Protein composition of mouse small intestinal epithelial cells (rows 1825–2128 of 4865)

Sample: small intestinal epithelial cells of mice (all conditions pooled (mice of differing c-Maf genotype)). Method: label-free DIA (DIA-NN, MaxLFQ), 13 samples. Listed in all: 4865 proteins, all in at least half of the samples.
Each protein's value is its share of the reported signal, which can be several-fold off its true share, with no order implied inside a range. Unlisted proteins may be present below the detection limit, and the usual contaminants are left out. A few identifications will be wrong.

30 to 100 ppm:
Abhd12; Abhd14b; Ace; Acnat1; Adh1; Ago2; Agps; Aimp1; Alad; Aldh1a1; Alg2; Amdhd2; Ano9; Ap1s1.
Ap2a1; Ap3b1; Arg1; Arl6ip1; Atg7; Atp2c1; Atp6v1e1; Blvra; Bzw2; Capg; Cast; Ccdc167; Cdcp1; Cers2.
Chd4; Clip1; Clpp; Clptm1l; Clpx; Clrn3; Cmtm6; Cnbp; Coasy; Cops3; Coq9; Cox7a2; Crip1; Cyrib.
Dap3; Dbi; Ddi2; Ddx23; Dera; Diaph1; Dnajc10; Dnajc11; Dnm3; Dnttip2; Dpm3; Drap1; Duoxa2; Echdc2.
Ecpas; Ecsit; Eif3k; Elf3; Ell; Emc3; Emc7; Eml2; Endog; Ephb2; Erg28; Ergic3; Exoc3l4; Fam210a.
Fech; Fkbp3; Flii; Frk; FRRS1; Fut8; G3bp2; Gba1; Gbf1; Gcat; Gk; Gnas; Gnpnat1; Gorasp2.
Gosr1; Gpx4; Grb2; Gstk1; Gstm1; Gstt2; Gstz1; H2-DMb1; H2ac20; Hbb-b2; Hck; Hectd3; Hnf4a; Hnrnpdl.
Hsd17b6; Idi1; Ier3ip1; Igf2bp2; Igf2r; Igkv5-48; Ik; Ipo7; Ist1; Kbtbd11; Kdm1a; Kpna2; Kyat3; L2hgdh.
Larp4; Lars2; Lgals3bp; Lmf1; Lpp; Lrba; Lrrc7; Lsm4; Lsm8; Lsr; Lyn; Mad2l1; Man2b2; Manba.
Mars1; Mcat; Mccc2; Mcm6; Mcm7; Mia3; Micos13; Micu2; Mrpl15; Mrpl19; Mrpl27; Mrpl28; Mrpl3; Mrpl30.
Mrpl40; Mrpl47; Mrpl55; Mrps2; Mrps25; Mrps35; Mrps6; Mrps9; Mrrf; Mvd; Myl9; Nap1l1; Nap1l4; Nat8f4.
Nbas; Ndfip2; Ndrg1; Ndufaf1; Nfs1; Nfxl1; Nhlrc2; Nif3l1; Nifk; Nmi; Nop2; Npc1; Npc2; Nqo1.
Nudt2; Numb; Nup133; Nup160; Nup205; Nup37; Nup43; Nutf2; Ogfod3; Oma1; Opa3; Ostf1; Pabpc4; Pacsin2.
Parp9; Pdcd4; Pde6d; Pdp2; Pecr; Pgam5; Phf5a; Phgdh; Picalm; Pigt; Pitpnb; Plcd1; Pls3; Pnliprp2.
Pnn; Pold1; Polr2a; Ppfibp2; Ppie; Prkaa1; Prmt1; Prmt5; Prpf38b; Prpf4; Prps2; Prss32; Psmb3; Psmb9.
Psmd13; Psmd2; Psmd8; Ptms; Ptprk; Puf60; Rab15; Rab17; Rab21; Rabac1; Ralb; Rbm10; Rbm14; Rbmxl1.
Rdh7; Rfk; Ring1; Ripk3; Rp2; Rras/Rras2; Rrs1; Rtn4ip1; Samhd1; Sarnp; Sars2; Sart1; Scpep1; Sdr39u1.
Sec13; Sec23ip; Sec24a; Septin5; Septin7; Serpinc1; Sf1; Sf3a3; Sh3bgrl3; Slc25a45; Slc26a6; Slc35a2; Slc35a3; Slc39a7.
Slc43a2; Slc44a1; Slc51b; Slc67a1; Slk; Snw1; Snx12; Spink1; Spryd7; Src; Srp68; Srpk1; Srsf4; Stim1.
Strap; Stx4; Stx8; Sugt1; Sult2b1; Tapbpl; Tbcb; Tbl2; Tes; Thop1; Tm6sf2; Tmed3; Tmem165; Tmem186.
Tmem59; Tmigd1; Tmx3; Tnpo1; Tor1aip1; Tpd52l2; Tra2a; Trabd; Trim14; Trim25; Tsfm; Tst; Ttc7a; Uap1.
Uqcc2; Use1; Vps4b; Vsig10; Vta1; Vti1b; Wars2; Yes1; Yipf4; Zdhhc13.